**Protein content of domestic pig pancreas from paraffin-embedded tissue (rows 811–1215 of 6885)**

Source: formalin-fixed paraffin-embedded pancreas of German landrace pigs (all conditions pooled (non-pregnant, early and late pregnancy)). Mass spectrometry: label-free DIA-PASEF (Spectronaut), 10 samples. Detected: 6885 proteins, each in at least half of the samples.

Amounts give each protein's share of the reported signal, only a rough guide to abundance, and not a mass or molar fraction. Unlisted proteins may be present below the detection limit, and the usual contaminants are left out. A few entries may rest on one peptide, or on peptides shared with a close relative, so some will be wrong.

rank,gene name,name,amount (ppm),detected in
811,EIF3E,Eukaryotic translation initiation factor 3 subunit E,190,10/10
812,PTMA,Prothymosin alpha,190,10/10
813,NDUFA2,NADH dehydrogenase [ubiquinone] 1 alpha subcomplex subunit 2,190,10/10
814,APOA1,Apolipoprotein A-I,190,10/10
815,HNRNPH3,Heterogeneous nuclear ribonucleoprotein H3,190,10/10
816,ANXA11,Annexin,190,10/10
817,ACP1,Low molecular weight phosphotyrosine protein phosphatase,190,10/10
818,CPE,Carboxypeptidase E,190,10/10
819,PPP2CA,Serine/threonine-protein phosphatase 2A catalytic subunit alpha isoform,190,10/10
820,UBQLN1,Ubiquilin 1,190,10/10
821,LANCL1,Glutathione S-transferase LANCL1,190,10/10
822,EIF3I,Serine-threonine kinase receptor-associated protein,190,10/10
823,ACADSB,"Short/branched chain specific acyl-CoA dehydrogenase, mitochondrial",190,10/10
824,ADPRS,ADP-ribosylserine hydrolase,190,10/10
825,GORASP2,Golgi reassembly stacking protein 2,190,10/10
826,SKIC2,Ski2 like RNA helicase,190,10/10
827,MYDGF,Myeloid derived growth factor,190,10/10
828,NDUFV1,"NADH dehydrogenase [ubiquinone] flavoprotein 1, mitochondrial",190,10/10
829,ACTR3,Actin-related protein 3,190,10/10
830,SET,Protein SET,180,10/10
831,GC,Vitamin D-binding protein,180,10/10
832,NDUFB11,"NADH dehydrogenase [ubiquinone] 1 beta subcomplex subunit 11, mitochondrial",180,10/10
833,C1QBP,"Complement component 1 Q subcomponent-binding protein, mitochondrial",180,10/10
834,BCKDHB,3-methyl-2-oxobutanoate dehydrogenase (2-methylpropanoyl-transferring),180,10/10
835,SLC4A4,Electrogenic sodium bicarbonate cotransporter 1,180,10/10
836,GALK2,Galactokinase 2,180,10/10
837,NSFL1C,NSFL1 cofactor p47,180,10/10
838,LDHA,L-lactate dehydrogenase A chain,180,10/10
839,P04416,"Phospholipase A2, minor isoenzyme",180,10/10
840,TPM3,Tropomyosin alpha-3 chain,180,10/10
841,ABCE1,ATP binding cassette subfamily E member 1,180,10/10
842,CAMK2D,Calcium/calmodulin-dependent protein kinase type II subunit delta,180,10/10
843,IGHM,Immunoglobulin heavy constant mu,180,10/10
844,TXNL1,Thioredoxin like 1,180,10/10
845,TMX1,Thioredoxin related transmembrane protein 1,180,10/10
846,FDPS,Farnesyl pyrophosphate synthase,180,10/10
847,DNM2,dynamin GTPase,180,10/10
848,MIA3,MIA SH3 domain ER export factor 3,180,10/10
849,AQP8,Aquaporin-8,180,10/10
850,TUBB2B,Tubulin beta 2B class IIb,180,10/10
851,TMEM263,Transmembrane protein 263,180,10/10
852,DPYSL2,Dihydropyrimidinase-related protein 2,180,10/10
853,PKHD1L1,PKHD1 like 1,180,10/10
854,LONP1,"Lon protease homolog, mitochondrial",180,10/10
855,PDXDC1,Pyridoxal dependent decarboxylase domain containing 1,180,10/10
856,PSMA5,Proteasome subunit alpha type,180,10/10
857,FKBP2,peptidylprolyl isomerase,180,10/10
858,DKC1,Uncharacterized protein,180,10/10
859,COL4A1,Collagen type IV alpha 1 chain,180,10/10
860,SRI,Sorcin,170,10/10
861,SNRPG,Small nuclear ribonucleoprotein G,170,10/10
862,CCT7,T-complex protein 1 subunit eta,170,10/10
863,SEL1L,SEL1L adaptor subunit of ERAD E3 ubiquitin ligase,170,10/10
864,LGALS1,Galectin-1,170,10/10
865,NAPA,NSF attachment protein alpha,170,10/10
866,SF3A3,Splicing factor 3a subunit 3,170,10/10
867,CISD2,CDGSH iron-sulfur domain-containing protein 2,170,10/10
868,TXNDC17,Thioredoxin domain-containing protein 17,170,10/10
869,CENPV,Centromere protein V,170,10/10
870,CPNE8,Copine 8,170,10/10
871,AK3,"GTP:AMP phosphotransferase AK3, mitochondrial",170,10/10
872,NDUFS3,"NADH dehydrogenase [ubiquinone] iron-sulfur protein 3, mitochondrial",170,10/10
873,DAG1,Dystroglycan 1,170,10/10
874,RBM4,RNA binding motif protein 4,170,10/10
875,PSMB1,Proteasome subunit beta,170,10/10
876,SNRPF,Sm protein F,170,10/10
877,OGDH,2-oxoglutarate dehydrogenase complex component E1,170,10/10
878,GNAI2,Guanine nucleotide-binding protein G(i) subunit alpha-2,170,10/10
879,SFXN1,Sideroflexin-1,170,10/10
880,CRIP2,Cysteine-rich protein 2,170,10/10
881,SFXN3,Sideroflexin-3,170,10/10
882,TRIQK,Triple QxxK/R motif-containing protein,170,10/10
883,ACAT2,Acetyl-CoA acetyltransferase 2,170,10/10
884,PSMC2,26S proteasome regulatory subunit 7,170,10/10
885,DRG1,Developmentally-regulated GTP-binding protein 1,170,10/10
886,PSMD13,26S proteasome non-ATPase regulatory subunit 13,170,10/10
887,CEP120,Centrosomal protein 120,170,10/10
888,CAPZA1,F-actin-capping protein subunit alpha-1,170,10/10
889,MAP4,Microtubule-associated protein,170,10/10
890,ISOC2,Isochorismatase domain-containing protein 2,170,10/10
891,CD2AP,CD2 associated protein,170,10/10
892,GART,Trifunctional purine biosynthetic protein adenosine-3,160,10/10
893,PDCD5,Programmed cell death 5,160,10/10
894,TES,Testin,160,10/10
895,ACSF2,"Medium-chain acyl-CoA ligase ACSF2, mitochondrial",160,10/10
896,STARD10,StAR related lipid transfer domain containing 10,160,10/10
897,MTARC2,Mitochondrial amidoxime reducing component 2,160,10/10
898,NDUFV3,NADH:ubiquinone oxidoreductase subunit V3,160,10/10
899,SBDS,Ribosome maturation protein SBDS,160,10/10
900,SEC63,"SEC63 homolog, protein translocation regulator",160,10/10
901,SEC23IP,SEC23 interacting protein,160,10/10
902,SNRPD1,Small nuclear ribonucleoprotein Sm D1,160,10/10
903,TPM1,Tropomyosin alpha-1 chain,160,10/10
904,GNAS,Guanine nucleotide-binding protein G(s) subunit alpha,160,10/10
905,TM9SF4,Transmembrane 9 superfamily member,160,10/10
906,DDX56,ATP-dependent RNA helicase,160,10/10
907,RAB5B,Cyclin dependent kinase 2,160,10/10
908,TRA2B,Transformer-2 protein homolog beta,160,10/10
909,FASN,Fatty acid synthase,160,10/10
910,COL14A1,Collagen alpha-1(XIV) chain,160,10/10
911,DBT,Dihydrolipoamide acetyltransferase component of pyruvate dehydrogenase complex,160,10/10
912,SUOX,sulfite oxidase,160,10/10
913,THRAP3,Thyroid hormone receptor-associated protein 3,160,10/10
914,ACADL,"Long-chain specific acyl-CoA dehydrogenase, mitochondrial",160,10/10
915,DPM1,Dolichol-phosphate mannosyltransferase subunit 1,160,10/10
916,THY1,Thy-1 membrane glycoprotein,160,10/10
917,NDRG1,Protein NDRG1,160,10/10
918,ETHE1,ETHE1 persulfide dioxygenase,160,10/10
919,CDC37,Hsp90 co-chaperone Cdc37,160,10/10
920,PPP1CA,Serine/threonine-protein phosphatase,160,10/10
921,FAM120A,Constitutive coactivator of PPAR-gamma-like protein 1 isoform b,160,10/10
922,MMUT,"Methylmalonyl-CoA mutase, mitochondrial",160,10/10
923,SERPINA1,Alpha-1-antitrypsin,160,10/10
924,PSMA4,Proteasome subunit alpha type,160,10/10
925,EHHADH,Peroxisomal bifunctional enzyme,150,10/10
926,INTS1,Integrator complex subunit 1,150,10/10
927,EML2,EMAP like 2,150,10/10
928,HSPA4,Heat shock 70 kDa protein 4,150,10/10
929,PPID,peptidylprolyl isomerase,150,10/10
930,PSMD1,26S proteasome non-ATPase regulatory subunit 1,150,10/10
931,CKMT1A,"Creatine kinase U-type, mitochondrial",150,10/10
932,APEX1,DNA-(apurinic or apyrimidinic site) endonuclease,150,10/10
933,RTRAF,"RNA transcription, translation and transport factor protein",150,10/10
934,ABCB6,ATP-binding cassette sub-family B member 6,150,10/10
935,PTGES3,Prostaglandin E synthase 3,150,10/10
936,PSMD4,26S proteasome non-ATPase regulatory subunit 4,150,10/10
937,IDH3A,"Isocitrate dehydrogenase [NAD] subunit alpha, mitochondrial",150,10/10
938,ORM1,Orosomucoid 1,150,10/10
939,MYO1B,Myosin IB,150,10/10
940,AP1B1,Adaptor related protein complex 1 subunit beta 1,150,10/10
941,ITGA6,Integrin subunit alpha 6,150,10/10
942,LAMB2,Laminin subunit beta-2,150,10/10
943,EIF3J,Eukaryotic translation initiation factor 3 subunit J,150,10/10
944,SF3B3,Splicing factor 3B subunit 3,150,10/10
945,CYC1,"Cytochrome c1, heme protein, mitochondrial",150,10/10
946,PSMB7,Proteasome subunit beta type-7,150,10/10
947,EWSR1,EWS RNA binding protein 1,150,10/10
948,MPI,Mannose-6-phosphate isomerase,150,10/10
949,DDAH2,dimethylargininase,150,10/10
950,HINT2,Histidine triad nucleotide binding protein 2,150,10/10
951,RBM39,RNA binding motif protein 39,150,10/10
952,RABL6,"RAB, member RAS onco family like 6",150,10/10
953,STOM,Stomatin,150,10/10
954,PSMD2,26S proteasome non-ATPase regulatory subunit 2,150,10/10
955,PSMC4,26S proteasome regulatory subunit 6B,150,10/10
956,MAT2B,Methionine adenosyltransferase 2 subunit beta,150,10/10
957,UBE2M,Ubiquitin conjugating enzyme E2 M,150,10/10
958,PSMD6,26S proteasome non-ATPase regulatory subunit 6,150,10/10
959,STOML2,Stomatin like 2,150,10/10
960,DSG2,Desmoglein 2,140,10/10
961,ARPC2,Arp2/3 complex 34 kDa subunit,140,10/10
962,DHDH,"Trans-1,2-dihydrobenzene-1,2-diol dehydrogenase",140,10/10
963,KLK1,Kallikrein 1,140,9/10
964,TLN1,Talin 1,140,10/10
965,THOC5,THO complex 5,140,10/10
966,PCYT2,ethanolamine-phosphate cytidylyltransferase,140,10/10
967,ZNF207,Zinc finger protein 207,140,10/10
968,RAB27B,small monomeric GTPase,140,10/10
969,TOLLIP,Toll interacting protein,140,10/10
970,CP,Ceruloplasmin,140,10/10
971,DHX15,RNA helicase,140,10/10
972,PABPN1,Uncharacterized protein,140,10/10
973,LDHD,D-lactate dehydrogenase (cytochrome),140,10/10
974,SUMO3,Small ubiquitin-related modifier,140,6/10
975,SFXN2,Sidoreflexin,140,10/10
976,RAB21,Ras-related protein Rab-21,140,10/10
977,ALG5,dolichyl-phosphate beta-glucosyltransferase,140,10/10
978,NDUFAB1,Acyl carrier protein,140,10/10
979,TRIM25,Tripartite motif containing 25,140,10/10
980,SERPINH1,Serpin H1,140,10/10
981,MTAP,S-methyl-5'-thioadenosine phosphorylase,140,10/10
982,PSMC5,26S proteasome regulatory subunit 8,140,10/10
983,ODR4,Protein odr-4 homolog,140,10/10
984,EHD4,EH domain containing 4,140,10/10
985,NHP2,Ribonucloprotein,140,10/10
986,MAPK3,Mitogen-activated protein kinase,140,10/10
987,PPCS,Phosphopantothenoylcysteine synthetase,140,10/10
988,HNRNPUL1,CEA cell adhesion molecule 1,140,10/10
989,LAMA5,Laminin subunit alpha 5,140,10/10
990,CDA,Cytidine deaminase,140,10/10
991,GATD3,Glutamine amidotransferase class 1 domain containing 3,140,10/10
992,CTSB,Cathepsin B,140,10/10
993,NDUFS6,"NADH dehydrogenase [ubiquinone] iron-sulfur protein 6, mitochondrial",140,10/10
994,TWF1,Twinfilin-1,140,10/10
995,NMT1,Glycylpeptide N-tetradecanoyltransferase,140,10/10
996,NUDT21,Cleavage and polyadenylation specificity factor subunit 5,140,10/10
997,PSMA8,Proteasome subunit alpha type,140,10/10
998,U2SURP,U2 snRNP associated SURP domain containing,140,10/10
999,EIF4A3,Eukaryotic initiation factor 4A-III,140,10/10
1000,RALA,RAS like proto-oncogene A,140,10/10
1001,ATP6V1E1,V-type proton ATPase subunit E 1,130,10/10
1002,FLII,FLII actin remodeling protein,130,10/10
1003,TJP1,Tight junction protein 1,130,10/10
1004,ARFIP1,ADP ribosylation factor interacting protein 1,130,10/10
1005,LIPA,sterol esterase,130,10/10
1006,SLC3A2,Solute carrier family 3 member 2,130,10/10
1007,MRI1,Methylthioribose-1-phosphate isomerase,130,10/10
1008,ATP5PB,ATP synthase subunit b,130,10/10
1009,TCEA1,Transcription elongation factor,130,10/10
1010,EIF2A,Eukaryotic translation initiation factor 2A,130,10/10
1011,HMGN1,High mobility group nucleosome binding domain 1,130,10/10
1012,DHRS11,Dehydrogenase/reductase 11,130,10/10
1013,TBCA,Tubulin-specific chaperone A,130,10/10
1014,SEC62,Translocation protein SEC62,130,10/10
1015,LMNB2,Lamin B2,130,10/10
1016,TACSTD1,Epithelial cell adhesion molecule,130,10/10
1017,STT3B,dolichyl-diphosphooligosaccharide--protein glycotransferase,130,10/10
1018,GYG1,glycogenin glucosyltransferase,130,10/10
1019,LAMA2,Laminin subunit alpha 2,130,10/10
1020,DCTN1,Dynactin subunit 1,130,10/10
1021,IMMT,MICOS complex subunit MIC60,130,10/10
1022,ALYREF,Aly/REF export factor,130,10/10
1023,C3,Complement C3,130,10/10
1024,OSBP,Oxysterol-binding protein,130,10/10
1025,PPP1CB,Serine/threonine-protein phosphatase PP1-beta catalytic subunit,130,10/10
1026,OSTF1,Osteoclast-stimulating factor 1,130,10/10
1027,FAH,Fumarylacetoacetase,130,10/10
1028,TGFBI,Transforming growth factor-beta-induced protein ig-h3,130,10/10
1029,PLPBP,Pyridoxal phosphate binding protein,130,10/10
1030,SRSF9,Serine and arginine rich splicing factor 9,130,10/10
1031,DTD2,D-aminoacyl-tRNA deacylase,130,10/10
1032,MAN2B1,Alpha-mannosidase,130,10/10
1033,ATP5PD,"ATP synthase subunit d, mitochondrial",130,10/10
1034,NUMA1,Nuclear mitotic apparatus protein 1,130,10/10
1035,TRMT112,Multifunctional methyltransferase subunit TRM112-like protein,130,10/10
1036,SCAMP3,Secretory carrier-associated membrane protein,130,10/10
1037,ENTPD1,Ectonucleoside triphosphate diphosphohydrolase 1,130,10/10
1038,EIF4G2,Eukaryotic translation initiation factor 4 gamma 2,130,10/10
1039,SNRPD2,Small nuclear ribonucleoprotein Sm D2,130,10/10
1040,ISOC1,Isochorismatase domain-containing protein 1,130,10/10
1041,COL18A1,Collagen type XVIII alpha 1 chain,130,10/10
1042,ASL,Argininosuccinate lyase,130,10/10
1043,IFI44L,Interferon induced protein 44 like,130,10/10
1044,ITGA5,Integrin alpha-5,130,10/10
1045,HNRNPUL2,Heteroous nuclear ribonucleoprotein U like 2,130,10/10
1046,SNX2,Sorting nexin-2,130,10/10
1047,EIF2AK2,Eukaryotic translation initiation factor 2 alpha kinase 2,130,10/10
1048,NIPSNAP1,Nipsnap homolog 1,130,10/10
1049,NHLRC2,NHL repeat containing 2,130,10/10
1050,GDI1,Rab GDP dissociation inhibitor,130,10/10
1051,DYNLL2,Dynein light chain,130,10/10
1052,SNAP23,Synaptosomal-associated protein,130,10/10
1053,DHRS4,Dehydrogenase/reductase SDR family member 4,130,10/10
1054,PLD3,5'-3' exonuclease PLD3,130,10/10
1055,CAVIN2,Caveolae associated protein 2,130,10/10
1056,GALK1,Galactokinase 1,120,10/10
1057,GNA11,Guanine nucleotide-binding protein subunit alpha-11,120,10/10
1058,UTRN,Utrophin,120,10/10
1059,HIP1R,Huntingtin interacting protein 1 related,120,10/10
1060,OSGEP,N(6)-L-threonylcarbamoyladenine synthase,120,10/10
1061,CHCHD3,Coiled-coil-helix-coiled-coil-helix domain containing 3,120,10/10
1062,S100A11,Protein S100-A11,120,10/10
1063,SRRM2,Serine/arginine repetitive matrix 2,120,10/10
1064,GSTZ1,maleylacetoacetate isomerase,120,10/10
1065,SEPTIN2,Septin-2,120,10/10
1066,SGTA,Small glutamine rich tetratricopeptide repeat co-chaperone alpha,120,10/10
1067,PFKL,6-phosphofructokinase,120,10/10
1068,MAPRE1,Microtubule-associated protein RP/EB family member 1,120,10/10
1069,ADSL,Adenylosuccinate lyase,120,10/10
1070,RTN4,Reticulon,120,10/10
1071,TAF15,Taf15,120,10/10
1072,LRRC47,Leucine rich repeat containing 47,120,10/10
1073,NCEH1,Neutral cholesterol ester hydrolase 1,120,10/10
1074,SCARB2,Scavenger receptor class B member 2,120,10/10
1075,SEC24A,"SEC24 homolog A, COPII coat complex component",120,10/10
1076,NT5E,5'-nucleotidase,120,10/10
1077,SAMM50,SAMM50 sorting and assembly machinery component,120,10/10
1078,UAP1,UDP-N-acetylglucosamine pyrophosphorylase 1,120,10/10
1079,PSMC1,AAA+ ATPase domain-containing protein,120,10/10
1080,SUB1,Activated RNA polymerase II transcriptional coactivator p15,120,10/10
1081,PAICS,PurE domain-containing protein,120,10/10
1082,ATIC,Bifunctional purine biosynthesis protein ATIC,120,10/10
1083,MGAM,Maltase-glucoamylase,120,10/10
1084,CRYM,Ketimine reductase mu-crystallin,120,10/10
1085,SF3B2,Splicing factor 3B subunit 2,120,10/10
1086,NDUFA4,Cytochrome c oxidase subunit NDUFA4,120,10/10
1087,SEC11A,Signal peptidase complex catalytic subunit SEC11,120,10/10
1088,LSM12,LSM12 homolog,120,10/10
1089,AIFM1,Apoptosis inducing factor mitochondria associated 1,120,10/10
1090,AP2A1,AP-2 complex subunit alpha,120,10/10
1091,ATP5MG,ATP synthase subunit,120,10/10
1092,CIRBP,Cold-inducible RNA-binding protein,120,10/10
1093,SNRNP70,U1 small nuclear ribonucleoprotein 70 kDa,120,10/10
1094,SERPINC1,Antithrombin-III,120,10/10
1095,STMN1,Stathmin,120,10/10
1096,DDC,Aromatic-L-amino-acid decarboxylase,120,10/10
1097,PTGR2,Prostaglandin reductase 2,120,10/10
1098,HK1,hexokinase,120,10/10
1099,LCMT1,Leucine carboxyl methyltransferase 1,120,10/10
1100,PLIN3,Perilipin-3,120,10/10
1101,NAP1L1,Nucleosome assembly protein 1 like 1,120,10/10
1102,CYB5R3,NADH-cytochrome b5 reductase 3,120,10/10
1103,PSMD3,"Proteasome 26S subunit, non-ATPase 3",120,10/10
1104,CRYAB,Alpha-crystallin B chain,120,10/10
1105,FIS1,Mitochondrial fission 1 protein,120,10/10
1106,LAMA4,Laminin subunit alpha 4,120,10/10
1107,OPLAH,"5-oxoprolinase, ATP-hydrolysing",120,10/10
1108,COX7C,"Cytochrome c oxidase subunit 7C, mitochondrial",120,10/10
1109,LRBA,"LPS-responsive vesicle trafficking, beach and anchor containing",120,10/10
1110,PFDN2,Prefoldin subunit 2,120,10/10
1111,RPL4,Large ribosomal subunit protein uL4,120,10/10
1112,LPP,LIM domain containing preferred translocation partner in lipoma,110,10/10
1113,PACSIN2,Protein kinase C and casein kinase substrate in neurons 2,110,10/10
1114,KHK,Ketohexokinase,110,10/10
1115,DHODH,"Dihydroorotate dehydrogenase (quinone), mitochondrial",110,10/10
1116,DSP,Desmoplakin,110,10/10
1117,SOD2,"Superoxide dismutase [Mn], mitochondrial",110,10/10
1118,PDCD6,Programmed cell death 6,110,10/10
1119,SLC1A5,Amino acid transporter,110,10/10
1120,CD63,CD63 molecule,110,10/10
1121,SOD3,Superoxide dismutase,110,10/10
1122,TPD52L2,TPD52 like 2,110,10/10
1123,VPS29,Vacuolar protein sorting-associated protein 29,110,10/10
1124,BZW2,eIF5-mimic protein 1,110,10/10
1125,ITPKC,Kinase,110,10/10
1126,SRRM1,Serine and arginine repetitive matrix 1,110,10/10
1127,SF1,Splicing factor 1,110,10/10
1128,ACAA2,Acetyl-CoA acyltransferase 2,110,10/10
1129,SAP18,Histone deacetylase complex subunit SAP18,110,10/10
1130,QSOX2,Sulfhydryl oxidase,110,10/10
1131,TMBIM6,Bax inhibitor 1,110,10/10
1132,SNRPE,Small nuclear ribonucleoprotein E,110,10/10
1133,NDUFB4,NADH dehydrogenase [ubiquinone] 1 beta subcomplex subunit 4,110,10/10
1134,LSS,Terpene cyclase/mutase family member,110,10/10
1135,RAB8A,"RAB8A, member RAS onco family",110,10/10
1136,DENR,Density-regulated protein,110,10/10
1137,SLC25A13,Solute carrier family 25 member 13,110,10/10
1138,NLN,"Neurolysin, mitochondrial",110,10/10
1139,GBA3,Glucosylceramidase beta 3,110,10/10
1140,LYPLA1,Acyl-protein thioesterase 1,110,10/10
1141,BZW1,Basic leucine zipper and W2 domains 1,110,10/10
1142,DDX6,RNA helicase,110,10/10
1143,STAT1,Signal transducer and activator of transcription 1,110,10/10
1144,FNDC3A,Fibronectin type III domain containing 3A,110,10/10
1145,DIAPH1,Diaphanous related formin 1,110,10/10
1146,PCK2,phosphoenolpyruvate carboxykinase (GTP),110,10/10
1147,WASF2,Wiskott-Aldrich syndrome protein family member,110,10/10
1148,PURB,Purine rich element binding protein B,110,10/10
1149,GCC1,GRIP and coiled-coil domain containing 1,110,10/10
1150,H2BC4,Histone H2A/H2B/H3 domain-containing protein,110,10/10
1151,NCLN,BOS complex subunit NCLN,110,10/10
1152,CMAS,N-acylneuraminate cytidylyltransferase,110,10/10
1153,GON7,EKC/KEOPS complex subunit GON7,110,10/10
1154,PPA2,inorganic diphosphatase,110,10/10
1155,UCHL3,Ubiquitin carboxyl-terminal hydrolase isozyme L3,110,10/10
1156,NDUFA12,NADH dehydrogenase [ubiquinone] 1 alpha subcomplex subunit 12,110,10/10
1157,ILVBL,2-hydroxyacyl-CoA lyase 2,110,10/10
1158,TOM1,Target of myb1 membrane trafficking protein,110,10/10
1159,EXOC5,Exocyst complex component 5,110,10/10
1160,GGCX,Gamma-glutamyl carboxylase,110,10/10
1161,LIN7C,Protein lin-7 homolog,110,10/10
1162,FLOT2,Flotillin,110,10/10
1163,SYTL1,Synaptotagmin like 1,110,10/10
1164,CRKL,"CRK like proto-onco, adaptor protein",110,10/10
1165,NIPSNAP2,Nipsnap homolog 2,110,10/10
1166,MARF1,Meiosis regulator and mRNA stability factor 1,110,10/10
1167,SH3GL2,"SH3 domain containing GRB2 like 2, endophilin A1",110,10/10
1168,CSAD,Cysteine sulfinic acid decarboxylase,110,10/10
1169,DDX21,RNA helicase,110,10/10
1170,RSL1D1,Ribosomal L1 domain containing 1,110,10/10
1171,CSE1L,Exportin-2,110,10/10
1172,PC,Pyruvate carboxylase,110,10/10
1173,PARP1,Poly [ADP-ribose] polymerase,110,10/10
1174,PYCR1,pyrroline-5-carboxylate reductase,110,10/10
1175,SCG2,Secretogranin-2,110,10/10
1176,TUBB6,Tubulin beta chain,110,10/10
1177,AKR1C1,NADP-dependent oxidoreductase domain-containing protein,110,9/10
1178,SRSF11,Serine and arginine rich splicing factor 11,110,10/10
1179,ELAC1,ElaC ribonuclease Z 1,110,10/10
1180,SCCPDH,Saccharopine dehydrogenase-like oxidoreductase,110,10/10
1181,PDIA5,protein disulfide-isomerase,110,10/10
1182,PAFAH1B1,Platelet-activating factor acetylhydrolase IB subunit alpha,110,10/10
1183,DNAJC14,Uncharacterized protein,110,9/10
1184,ABHD6,"Abhydrolase domain containing 6, acylglycerol lipase",100,10/10
1185,ACIN1,Apoptotic chromatin condensation inducer 1,100,10/10
1186,ELOB,Elongin B,100,10/10
1187,MON2,Protein MON2 homolog,100,10/10
1188,NUCKS1,Nuclear casein kinase and cyclin dependent kinase substrate 1,100,10/10
1189,DPT,Dermatopontin,100,10/10
1190,NFRKB,Nuclear factor related to kappaB binding protein,100,10/10
1191,PSMB2,Proteasome subunit beta,100,10/10
1192,CLIC4,Chloride intracellular channel protein,100,10/10
1193,DDB1,DNA damage-binding protein 1,100,10/10
1194,ACBD3,Acyl-CoA binding domain containing 3,100,10/10
1195,HDAC7,Histone deacetylase,100,10/10
1196,HSD17B11,Estradiol 17-beta-dehydrogenase 11,100,10/10
1197,TLN2,Talin 2,100,10/10
1198,AARSD1,Alanyl-tRNA editing protein Aarsd1,100,10/10
1199,UMPS,Uridine 5'-monophosphate synthase,100,10/10
1200,LRRFIP1,Leucine-rich repeat flightless-interacting protein 1,100,10/10
1201,HMOX2,heme oxygenase (biliverdin-producing),100,10/10
1202,VWA1,von Willebrand factor A domain containing 1,100,10/10
1203,TOR1AIP1,Torsin-1A-interacting protein 1,100,10/10
1204,RBM14,RNA binding motif protein 14,100,10/10
1205,NDUFA13,NADH dehydrogenase [ubiquinone] 1 alpha subcomplex subunit 13,100,10/10
1206,PSMD14,"Proteasome 26S subunit, non-ATPase 14",100,10/10
1207,BLMH,Bleomycin hydrolase,100,10/10
1208,TPRKB,TP53RK binding protein,100,10/10
1209,SCGN,Secretagogin,100,10/10
1210,VDAC3,Non-selective voltage-gated ion channel VDAC3,100,10/10
1211,IDE,Insulin degrading enzyme,100,10/10
1212,NDUFB10,NADH dehydrogenase [ubiquinone] 1 beta subcomplex subunit 10,100,10/10
1213,PSMA2,Proteasome 20S subunit alpha 2,100,10/10
1214,DYNC1LI2,Dynein light intermediate chain,100,10/10
1215,ATP6V1G1,V-type proton ATPase subunit G,100,10/10